Title: Drosophila melanogaster Protein Rae1 (Rae1)

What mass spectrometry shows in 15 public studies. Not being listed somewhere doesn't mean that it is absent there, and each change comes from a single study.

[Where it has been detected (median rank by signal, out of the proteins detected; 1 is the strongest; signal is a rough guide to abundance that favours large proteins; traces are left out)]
  S2R+ cells | no. 590 of 4200 (1 study)
  preblastoderm embryo extract | no. 720 of 2500 (1 study)
  testis | no. 1200 of 5700 (1 study)
  S2 cells (Drosophila melanogaster with Cricket paralysis virus) | no. 630 of 1400 (1 study)
  S2 cells | no. 670 of 1400 (1 study)
  head | no. 2100 of 5300 (3 studies, 1800 to 2700)
  larva | no. 2200 of 5100 (2 studies, 2000 to 2400)
  prepupa | no. 4000 of 6900 (1 study)

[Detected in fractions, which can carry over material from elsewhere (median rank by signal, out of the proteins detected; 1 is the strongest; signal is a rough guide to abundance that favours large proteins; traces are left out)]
  embryo, nucleus | no. 160 of 3600 (1 study)
  L2-4 cells, chromatin | no. 340 of 3400 (1 study)
  embryo, nuclear matrix | no. 220 of 1300 (1 study)
  L2-4 cells, soluble nuclear extract | no. 500 of 3800 (1 study)
  L2-4 cells, final pellet | no. 470 of 3300 (1 study)
  Kc167 cells, nucleus | no. 540 of 3600 (1 study)
  L2-4 cells, cytoplasm | no. 980 of 3300 (1 study)

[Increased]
  POLγ exonuclease-deficient mtDNA mutator vs tamas wild-type control, in fat body of third instar Drosophila melanogaster larvae: 1.7-fold (n=4)
  P. entomophila infection (6 h) vs uninfected, in dissected guts of adult male Drosophila melanogaster: 1.8-fold (n=5)
  P. entomophila infection (16 h) vs uninfected, in dissected guts of adult male Drosophila melanogaster: 2.1-fold (n=5)
  P. entomophila infection (16 h) vs uninfected, in dissected guts of adult female Drosophila melanogaster: 2.8-fold (n=5)

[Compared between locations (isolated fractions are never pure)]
  jump muscle vs flight muscle, in Drosophila melanogaster: 1.6-fold higher (n=2)